Danio rerio Protein argonaute-3 (ago3)

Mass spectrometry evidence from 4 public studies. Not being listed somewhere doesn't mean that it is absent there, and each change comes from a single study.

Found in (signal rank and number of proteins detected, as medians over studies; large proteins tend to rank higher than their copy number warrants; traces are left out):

• larval trunk | no. 760 of 5700 (1 study)
• brain | no. 490 of 800 (1 study)
• ventricle | no. 1500 of 5000 (1 study)
• atrium | no. 1700 of 5300 (1 study)
• liver | no. 2000 of 5200 (1 study)